Title: Polar metabolites in PTEN/TP53-knockout versus wild-type human brain organoids at four months

Human iPSCs were edited with CRISPR/Cas9 to lose the tumour suppressors PTEN and TP53. PTEN opposes PI3K–AKT signalling, and TP53 encodes p53. Organoids grown from these cells and from the unedited parent line were cultured for four months. Their water-soluble metabolites were then measured by HILIC LC-MS in positive mode.

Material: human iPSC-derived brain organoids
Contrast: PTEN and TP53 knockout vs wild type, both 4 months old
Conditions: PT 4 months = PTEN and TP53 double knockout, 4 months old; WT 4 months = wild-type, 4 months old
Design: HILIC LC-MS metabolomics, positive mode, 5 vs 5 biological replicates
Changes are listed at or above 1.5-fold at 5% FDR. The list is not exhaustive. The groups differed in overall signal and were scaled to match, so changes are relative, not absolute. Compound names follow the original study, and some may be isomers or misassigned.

Of 39 compounds compared, 3 were higher and 4 lower in “PT 4 months” than in “WT 4 months”.

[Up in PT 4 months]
CDP-choline: 4.5x, 5/5 agree; CMP: 2.8x, 5/5 agree; Citrulline: 1.9x, 5/5 agree.

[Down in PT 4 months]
Adenosine: 5x, 5/5 agree; Taurine: 1.8x, 5/5 agree; ATP: 1.8x, 5/5 agree; AMP: 1.6x, 5/5 agree.

CDP-choline, the activated precursor for phosphatidylcholine synthesis, and CMP, released when it is used, are higher in the mutant organoids. Adenosine, ATP and AMP are lower. Adenine nucleotide levels are sensitive to how quickly samples are quenched, so those changes deserve caution.